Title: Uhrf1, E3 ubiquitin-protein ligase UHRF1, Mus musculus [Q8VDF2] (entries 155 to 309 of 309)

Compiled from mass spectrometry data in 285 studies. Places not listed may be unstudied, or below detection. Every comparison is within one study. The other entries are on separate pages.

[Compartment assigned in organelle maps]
  nuclear chromatin: E14TG2a cells
  chromatin: E14TG2a cells

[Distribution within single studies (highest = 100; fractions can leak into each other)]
  metaphase II oocytes 100, 4-cell embryo 84, 2-cell embryo 83, germinal vesicle oocytes 83, down to blastocyst 18
  late 2-cell embryo 100, 4-cell embryo 98, MII oocytes 91, late 1-cell embryo 89, down to blastocyst 22
  BV-2 cells 100, microglia 9
  fractions of neural stem cells: nucleus 100, whole 23, cytosol 4

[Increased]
  primary B cells from mouse lymph nodes, activated in culture | LPS + IL-4 stimulation vs naive | 69x (n=3)
  primary B cells from mouse lymph nodes | activated vs naive | 280x (n=3)
  CD19+ B cells sorted from lymph nodes of adult C57BL/6 mice | LPS and IL-4 (24 h) vs naive | 130x (n=3)
  flow-sorted bone marrow neutrophils of adult mice | Candida albicans infection (5 days) vs PBS injection | quantified only in C. albicans infected (n=3)
  C2C12 mouse myotubes | T-cadherin siRNA vs control siRNA | 1.9x (n=4)
  mouse C3H10T1/2 cells | Acly shRNA knockdown vs control | 1.6x (n=3)
  activated OT-1 CD8 T cells expanded in culture from mouse lymph nodes, fixed and sorted by cell cycle phase | late G1 (high phospho-Rb) vs G0/early G1 (low phospho-Rb) | 2.1x (n=3)
  CD8+ T cells from wild-type mice | CD3/CD28 stimulation for 48 h vs not stimulated, Foxk1 knockout | 17x (n=4)
  decellularized extracellular matrix of colon from mice | DSS colitis day 10 vs healthy | 2.5x (n=5)
  decellularized extracellular matrix of colon from mice | DSS colitis day 80 vs healthy | 1.8x (n=5)
  EpCAM+ colonic epithelial cells sorted from distal colon of C57BL/6 mice | wild-type C. rodentium-attached cells (6 dpi) vs uninfected | 1.5x (n=3)
  EpCAM+ colonic epithelial cells sorted from distal colon of C57BL/6 mice | CRM12 C. rodentium-attached cells (6 dpi) vs uninfected | 1.6x (n=3)
  mouse embryonic fibroblasts and early iPSC colonies during reprogramming with Yamanaka factors | CYLD-deficient vs wild-type, day 3 of reprogramming | 1.5x (n=3)
  mouse embryonic fibroblasts and early iPSC colonies during reprogramming with Yamanaka factors | CYLD-deficient vs wild-type, day 4 of reprogramming | 3x (n=3)
  mouse embryonic stem cells (E14TG2a) differentiated towards epiblast-like cells | 48 h of epiblast-like cell induction vs untreated | 1.6x (n=4)
  mouse embryonic stem cells (E14TG2a) differentiated towards epiblast-like cells | 72 h of epiblast-like cell induction vs untreated | 2.1x (n=4)
  mouse E14Tg2a embryonic stem cells | serum/LIF steady state vs 2iL ground state | 4.5x (n=3)
  mouse E14Tg2a embryonic stem cells | epiblast-like stem cells (72 h) vs 2iL ground state | 2.9x (n=3)
  mouse E14Tg2a embryonic stem cells | 2iL to serum/LIF for 3 days vs 2iL | 1.6x (n=3)
  mouse E14Tg2a embryonic stem cells | 2iL to serum/LIF for 7 days vs 2iL | 1.9x (n=3)
  female 1.8 XX mouse embryonic stem cells | XO vs XX wild type | 1.9x (n=6)
  mouse CCE embryonic stem cells | wild-type LSD1 rescue vs Lsd1 knockout | 1.4x (n=4)
  mouse CCE embryonic stem cells | catalytic-mutant LSD1 (A540E/K662A) rescue vs Lsd1 knockout | 1.4x (n=4)
  mouse embryonic stem cell-derived gastruloids | 48 h vs 0 h | 1.6x (n=3)
  mouse embryonic stem cell-derived gastruloids | 72 h vs 0 h | 1.8x (n=3)
  mouse embryonic stem cell-derived gastruloids | 96 h vs 0 h | 2.2x (n=3)
  mouse embryonic stem cell-derived gastruloids | 120 h vs 0 h | 2.3x (n=3)
  isolated glomeruli from kidneys of mice | nephrin immunization vs PBS control | 6.4x (n=6)
  mouse H2.35 liver epithelial cells | 10 µM remdesivir vs infected DMSO control | 1.8x (n=3)
  mouse H2.35 liver epithelial cells | remdesivir plus ivermectin vs 6 µM ivermectin alone, both infected | 1.7x (n=3)
  organic phase (non-RNA-bound) protein fraction (OOPS) of mouse iKras pancreatic ductal adenocarcinoma cells | Kras G12D induction (doxycycline 24 h) vs uninduced | 3.8x (n=8)
  mouse iKras pancreatic ductal adenocarcinoma cells | Kras G12D induction (doxycycline 24 h) vs uninduced | 3.5x (n=2)
  immortalized bone-marrow-derived macrophages from mice | extracellular lipid IVa vs extracellular Kdo2-lipid A (1 ng/mL, 24 h) | 3.5x (n=3)
  intestinal epithelial cells isolated from the colon of mice | wild-type Citrobacter rodentium infection vs uninfected | 2x (n=2)
  Lin-negative leukemia stem cells sorted from spleens of leukemic mice | Slc6a6 (TauT) knockout vs wild type | 1.6x (n=5)
  liver of mice | CDAHFD vs regular chow | quantified only in CDAHFD (n=6)
  naive CD4+ T cells purified from spleens of mice | 24 h activation with anti-CD3/CD28 vs resting, young mice | 77x (n=3)
  NIH3T3 mouse fibroblast stable clones expressing human Erk1 | Erk1 R84S vs wild-type Erk1, day 3 | 2.1x (n=3)
  oocytes isolated from mouse ovaries | postnatal day 5 vs day 2 | 23x (n=6)
  oocytes isolated from mouse ovaries | postnatal day 10 vs day 5 | 2x (n=6)
  oocytes isolated from mouse ovaries | postnatal day 15 vs day 10 | 1.7x (n=6)
  pancreas of mice | cerulein-induced acute pancreatitis vs sham | quantified only in AP (n=6)
  cultured NG2-positive pericytes from mouse skin | siRNA knockdown vs negative control siRNA | 2.4x (n=3)
  preosteoclasts derived from mouse bone marrow cells cultured with M-CSF | RANKL vs no RANKL, both with M-CSF and arginine | 2.6x (n=4)
  sorted male germ cells from mouse testis | early pachytene vs zygotene spermatocytes | 1.6x (n=3)
  flow-sorted splenic CD4+ T cells from Plasmodium chabaudi-infected mice at day 6 of infection | activated (CD11a-positive) vs control (CD11a-negative) CD4+ T cells, in wild-type mice | quantified only in WT activated (n=3)
  flow-sorted splenic CD4+ T cells from Plasmodium chabaudi-infected mice at day 6 of infection | activated (CD11a-positive) vs control (CD11a-negative) CD4+ T cells, in P2rx7 knockout mice | quantified only in P2rx7-/- activated (n=3)

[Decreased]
  splenic B cells from Cd23-cre mice activated for 24 h on CD40L-expressing feeder cells with IL-4 | Eif4a1 knockout vs wild type | 6.5x (n=3)
  splenic follicular B cells from mice, sorted and activated in culture with anti-IgM and IL-4 for 24 h | Myc knockout vs control | 1.7x (n=3)
  primary B cells from mouse lymph nodes, activated in culture | rapamycin vs no rapamycin, both with anti-IgM + anti-CD40 + IL-4 | 2.7x (n=3)
  primary B cells from mouse lymph nodes | MYCi361 vs untreated, both activated | 8x (n=3)
  splenic CD23+ B cells from mice, purified and stimulated in vitro | TLR9 ligand added vs none, in wild-type B cells stimulated with anti-IgM and anti-CD40 | 2.5x (n=4)
  splenic CD23+ B cells from mice, purified and stimulated in vitro | TLR9 ligand added vs none, in Rock1 knockout B cells stimulated with anti-IgM and anti-CD40 | 2.3x (n=4)
  mouse Ba/F3 cells expressing FLT3-ITD with the insertion in the juxtamembrane domain | quizartinib (24 h) vs untreated | 8.4x (n=4)
  mouse Ba/F3 cells expressing FLT3-ITD with the insertion in the tyrosine kinase domain | quizartinib (24 h) vs untreated | 4.6x (n=4)
  subcellular fractions of mouse Ba/F3 cells expressing FLT3-ITD in the juxtamembrane domain | midostaurin (100 nM, 24 h) vs untreated | 4.7x (n=3)
  mouse brain endothelial bEnd.3 cells | 5 uM corticosterone (24 h) vs medium control | 2.4x (n=5)
  blastocysts from C57BL/6J female x PWK/PhJ male mice, cultured in vitro from 8-cell embryos vs full-grown oocytes of C57BL/6J female mice | blastocyst vs full-grown oocyte | 68x (n=2)
  single pre-implantation mouse embryos | FOXO inhibitor vs none, both under mTOR inhibitor for 5 days | 2x (n=4)
  single pre-implantation mouse embryos | CPT1 inhibitor vs none, both under mTOR inhibitor for 5 days | 2.7x (n=4)
  membrane fraction of bone marrow cells from INR leukemic mice co-cultured with bone marrow endothelial cells | Compound 27 Elovl1 inhibitor (7 days) vs vehicle | 4x (n=3)
  cultured Kras-driven mouse cancer cells (PMXS vector control line) | interferon gamma vs untreated | 1.3x (n=3)
  anti-CD3-activated CD8 T cells from spleens of OT-I/Cas9 mice, expanded in culture | Tmed10 knockout vs non-targeting control sgRNA | 1.6x (n=6)
  EpCAM+ colonic epithelial cells sorted from distal colon of C57BL/6 mice | C. rodentium-attached vs non-attached cells, wild-type infection at 6 dpi | 2.1x (n=3)
  EpCAM+ colonic epithelial cells sorted from distal colon of C57BL/6 mice | C. rodentium-attached vs non-attached cells, CRM12 infection at 6 dpi | 1.5x (n=3)
  cultured mouse cells with mutant ZNG1 vs cultured mouse cells with wild-type ZNG1 | ZNG1 mutant vs wild type, both with Beng50 | 7.4x (n=4)
  mouse embryonic fibroblasts with wild-type eIF2α (S/S) | 200 nM halofuginone (5 h) vs untreated, in eIF2α S/S cells | 1.4x (n=2)
  mouse embryonic fibroblasts with non-phosphorylatable eIF2α (S51A, A/A) | 200 nM halofuginone (5 h) vs untreated, in eIF2α A/A cells | 1.4x (n=2)
  mouse E14Tg2a embryonic stem cells | 2iL to serum/LIF for 1 day vs 2iL | 1.6x (n=3)
  mouse embryonic stem cell lines cultured in 2i medium without feeders | NOD vs B6 strain background | 1.3x (n=9)
  chromatin purified by SPACE from 46C mouse embryonic stem cells | 2i + LIF medium vs serum + LIF medium | 7.9x (n=2)
  mouse E14 embryonic stem cells cultured without feeders | hypoxia (2% O2, 7 days) vs normoxia (20% O2) | 1.9x (n=2)
  mouse CCE embryonic stem cells | Lsd1 knockout vs wild type | 1.8x (n=4)
  mouse EPP2 pancreatic cancer cells with doxycycline-induced Cas9 | 50 nM rapamycin (40 h) vs DMSO in Ctu1 knockout cells | 1.6x (n=5)
  mouse EPP2 pancreatic cancer cells with doxycycline-induced Cas9 | 50 nM rapamycin (40 h) vs DMSO in Elp3 knockout cells | 1.6x (n=5)
  neutrophils differentiated from mouse Hoxb8 cells for 4 days vs mouse Hoxb8 cell-derived progenitors, before differentiation | day 4 neutrophils vs day 0 progenitors, control cells | 12x (n=3)
  immortalized bone-marrow-derived macrophages from mice | Pam3CSK4 (100 ng/mL, 6 h) vs untreated | 2.8x (n=3)
  mini-gut organoids grown from mouse Lgr5+ intestinal stem cells in Matrigel | differentiated enterocyte-like state (Wnt inhibition with IWP-2) vs crypt-like state (Wnt stimulation with CHIR99021) | 7.7x (n=3)
  mini-gut organoids grown in Matrigel from mouse Lgr5+ intestinal stem cells | differentiated (Wnt inhibition, IWP-2) vs crypt-like (Wnt stimulation, CHIR99021) | 7.8x (n=3)
  J774.2 mouse macrophage cells | Mycobacterium tuberculosis infection (MOI 5, 24 h) vs uninfected | 2.8x (n=3)
  cultured mouse keratinocytes co-cultured with dermal fibroblasts | Foxn1 overexpression vs GFP control, both in normoxia | 2x
  kidney of C57BL/6J mice | 4 weeks vs 1 week of age | 3x (n=10)
  microdissected small cell lung cancer tumor areas from formalin-fixed lungs of RPF genetically engineered mice | cisplatin-treated alveolar lesions vs vehicle-treated central lesions | 4x (n=3)
  mouse macrophages in culture | Neisseria OMVs (50 µg/mL, 24 h) vs PBS | 40x (n=3)
  macrophages differentiated in culture from mouse Hoxb8 progenitors with M-CSF | poly(I:C) (10 µg/ml, 24 h) vs untrained | quantified only in untrained (n=4)
  cultured primary mouse mast cells | IL-4 vs untreated | 2x (n=4)
  cultured primary mouse mast cells | IgE and IL-4 vs untreated | 2.6x (n=4)
  cultured primary mouse mast cells | IgE, IL-4 and IL-33 vs untreated | 2.5x (n=4)
  mouse embryonic fibroblast (MEF) cells | osmotic stress (sucrose 450 mosm/L, 24 h) vs control medium, both Bpgm knockdown | 1.6x (n=5)
  oocyte-like cells (mini-oocytes) induced in culture from mouse embryonic stem cells vs fully grown oocytes collected from ovaries of mice | 4F mini-oocytes (day 21) vs in vivo fully grown oocytes | 3.2x (n=3)
  oocyte-like cells (mini-oocytes) induced in culture from mouse embryonic stem cells vs fully grown oocytes collected from ovaries of mice | 8F mini-oocytes (day 21) vs in vivo fully grown oocytes | 2.5x (n=3)
  MutuDC dendritic cell line from mouse | CpG vs mock | 2x (n=3)
  neocortex lysate of CD-1 mice | E15.5 vs E14 | 2.2x (n=3)
  neocortex lysate of CD-1 mice | P0 vs E17 | 5.6x (n=3)
  NIH3T3 mouse fibroblast stable clones expressing human Erk1 | day 3 vs day 1 after plating, wild-type Erk1 | 2.4x (n=3)
  germinal vesicle oocytes of Padi6 mutant mice | Padi6 homozygous knockout vs Padi6 heterozygous | 8.9x (n=3)
  primary myoblasts isolated from mouse gastrocnemius muscle and expanded in culture | ERK inhibitor (24 h) vs DMSO | 7.6x (n=3)
  mouse RAW264.7 macrophage cell line | IFN-γ and LPS (24 h) vs untreated | 9.9x (n=3, technical repeats)
  phagosomes isolated from RAW264.7 mouse macrophages | IFN-γ activation vs resting | 11x (n=3)
  RAW264.7-Dox-Cas9 mouse macrophage cells with Cas9 induced by doxycycline | LPS vs untreated, in ROSA control knockout cells | 1.8x (n=3)
  sorted male germ cells from mouse testis | round spermatids vs late diplotene spermatocytes | 1.5x (n=3)
  back skin of adult mice | imiquimod with vehicle gel vs vehicle gel only | 1.7x (n=6)
  sorted male germ cells from mouse testis | zygotene vs leptotene spermatocytes | 1.6x (n=3)
  in vitro cultured undifferentiated spermatogonia from mouse testis | retinoic acid (36 h) vs untreated | 1.4x (n=3)
  spleen of C57BL/6J mice | 4 weeks vs 1 week of age | 2.9x (n=10)
  spleen of C57BL/6J mice | 8 weeks vs 4 weeks of age | 3x (n=10)
  in vitro-expanded IL-17-producing γδ T cells from mouse lymph nodes | IL-1β and IL-23 (psoriatic) vs IL-7 alone (homeostatic) | 1.5x (n=12)

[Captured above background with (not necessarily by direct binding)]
  anti-GR ChIP pull-downs from mouse embryonic fibroblasts | anti-GR pull-down vs IgG pull-down, in wild-type cells | quantified only in wild-type GR (n=3)
  streptavidin pull-downs of EdU-labelled DNA-bound proteins from murine polyomavirus-infected C57 mouse embryonic fibroblasts | EdU pulse vs DMSO control, harvested immediately | 130x (n=5)
  streptavidin pull-downs of EdU-labelled DNA-bound proteins from murine polyomavirus-infected C57 mouse embryonic fibroblasts | EdU pulse-chase (2 h) vs DMSO control with 2 h chase | 56x (n=5)
  streptavidin pull-downs of nuclear lysates from mouse embryonic stem cells expressing BASU-tagged constructs | CBX1 reader-BASU pull-down vs nuclear BASU alone | 2.6x (n=4)
  streptavidin pull-downs of nuclear lysates from mouse embryonic stem cells expressing BASU-tagged constructs | CBX7 reader-BASU pull-down vs nuclear BASU alone | 2.8x (n=4)
  streptavidin pull-downs of nuclear lysates from mouse embryonic stem cells expressing BASU-tagged constructs | MBD1 MBD reader-BASU pull-down vs nuclear BASU alone | 2.7x (n=4)
  mitotic lysate pellet of metaphase-arrested mouse E14Tg2a embryonic stem cells | flow-sorted mitotic chromosomes vs mitotic lysate pellet | 6.1x (n=3)
  anti-FLAG pull-downs from formaldehyde-crosslinked doxycycline-inducible Dppa3-FLAG mouse embryonic stem cells | DPPA3-FLAG anti-FLAG pull-down vs control IgG | 90x (n=3)
  anti-FLAG pull-downs from DKO_0 mouse embryonic stem cells lacking Dnmt3a/3b after Dnmt1 knockdown reversal | Uhrf1-FLAG pull-down vs untagged control | 1600x (n=3)
  anti-FLAG pull-downs from crosslinked chromatin of mouse embryonic stem cells | Morc3-3xFLAG pull-down vs untagged control pull-down | quantified only in Morc3-FLAG (n=3)
  anti-FLAG pull-downs from crosslinked chromatin of mouse embryonic stem cells | wild-type Morc3-3xFLAG rescue pull-down vs untagged control pull-down | quantified only in Morc3 wt rescue (n=3)
  anti-PROX1 and control IgG chromatin pull-downs from crosslinked nuclear extracts of liver of adult C57BL/6N mice | PROX1 pull-down vs control IgG | quantified only in PROX1 (n=4)
  RIME antibody pull-downs from mouse Neuro-2a cells | anti-ARGLU1 pull-down vs IgG, both vehicle-treated | 13x (n=2)
  nucleic acid affinity pull-downs from lysates of mouse RAW 264.7 macrophages | double-stranded ISD vs single-stranded ISD DNA | 4.2x (n=4)

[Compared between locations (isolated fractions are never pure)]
  Mus musculus bone marrow monocytes | CD11b-high vs CD11b-low precursors, both from control mice | 3.1x lower (n=4)
  fractions of E14 mouse embryonic stem cells | nuclear extract vs cytosolic fraction | quantified only in Nuclear extract (n=2)
  FACS-sorted cells from mouse embryonic stem cell-derived gastruloids | BFP-positive vs reporter-negative cells | 1.8x lower (n=3)
  mouse neural stem cells | nucleus vs whole cell input | 4.4x higher (n=4)
  mouse neural stem cells | nucleus vs cytosol | 28x higher (n=4)
  Mus musculus | pDC vs cDC2 | 5.3x lower (n=4)
  Mus musculus | preCFU-E vs preMegE, both wild type | 2.1x higher (n=3)
  Mus musculus T-cell blasts | TIS vs parental cell lysate | 4.6x lower (n=3)
  Mus musculus T-cell blasts | exosomes vs parental cell lysate | 25x lower (n=3)
  Mus musculus T-cell blasts | TIS vs parental cell lysate | 7.1x lower (n=3)
  Mus musculus T-cell blasts | exosomes vs parental cell lysate | 2.6x lower (n=3)

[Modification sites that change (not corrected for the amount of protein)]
  S161 phosphorylation (Q8VDF2): mouse Ba/F3 pro-B cells expressing JAK2 V617F | Ybx1 shRNA knockdown vs non-targeting shRNA | 1.9x lower (n=4)
  S289 phosphorylation (Q8VDF2): ULK1/ULK2 double knockout mouse embryonic fibroblasts | HBSS starvation (1 h) vs fed DMEM, in ULK1-re-expressing cells | 1.9x higher (n=5)
  S289 phosphorylation (Q8VDF2): mouse NIH3T3 cell clones stably expressing human Erk1 | day 3 vs day 1 after plating, wild-type Erk1 | 2.5x lower (n=3)
  S289 phosphorylation (Q8VDF2): mouse NMuMG mammary epithelial cells stably expressing the indicated construct | Fgfr2 lacking exon 18 overexpression vs GFP | 1.6x lower (n=4)
  S519 phosphorylation (Q8VDF2): mouse Ba/F3 pro-B cells expressing JAK2 | ruxolitinib and EPO vs EPO alone, wild-type JAK2 | 2.5x lower (n=4)
  S519 phosphorylation (Q8VDF2): Erk1-knockout, Erk2-null mouse embryonic stem cells expressing analogue-sensitive Erk2 Q103A and inducible cRAF-ErT2 | 4OHT induction of cRAF-ErT2 (2 h) vs non-induced, both with DMSO | 1.6x higher (n=3)
  S656 phosphorylation (Q8VDF2): mouse embryonic stem cells grown in SILAC medium | cisplatin (5 µM, 4 h) vs untreated | 1.6x lower (n=6)
  S656 phosphorylation (Q8VDF2): mouse embryonic stem cells grown in SILAC medium | etoposide (0.5 µM, 4 h) vs untreated | 3.1x lower (n=2)
  S656 phosphorylation (Q8VDF2): mouse NIH3T3 cell clones stably expressing human Erk1 | day 3 vs day 1 after plating, Erk1 R84H | 2.7x lower (n=3)
  S656 phosphorylation (Q8VDF2): mouse NMuMG mammary epithelial cells stably expressing the indicated construct | Fgfr2 lacking exon 18 overexpression vs GFP | 1.9x lower (n=4)
  S76 phosphorylation (Q8VDF2): mouse Ba/F3 pro-B cells expressing JAK2 | ruxolitinib and EPO vs EPO alone, wild-type JAK2 | 2.5x lower (n=4)
  S76 phosphorylation (Q8VDF2): mouse NIH3T3 cell clones stably expressing human Erk1 | day 3 vs day 1 after plating, Erk1 R84H | 3x lower (n=3)
  S76 phosphorylation (Q8VDF2): mouse NIH3T3 cell clones stably expressing human Erk1 | day 3 vs day 1 after plating, Erk1 R84S | 2.9x lower (n=3)
  S91 phosphorylation (Q8VDF2): mouse Ba/F3 pro-B cells expressing JAK2 V617F | MEK inhibitor vs DMSO | 2.2x lower (n=4)
  S91 phosphorylation (Q8VDF2): mouse Ba/F3 cells expressing FLT3-ITD with the insertion in the juxtamembrane domain | quizartinib (24 h) vs untreated | 5.4x lower (n=4)
  S95 phosphorylation (Q8VDF2): mouse Ba/F3 cells expressing FLT3-ITD with the insertion in the juxtamembrane domain | quizartinib (24 h) vs untreated | 3.1x lower (n=4)
  S95 phosphorylation (Q8VDF2): mouse Ba/F3 cells expressing FLT3-ITD with the insertion in the tyrosine kinase domain | quizartinib (24 h) vs untreated | 2.6x lower (n=4)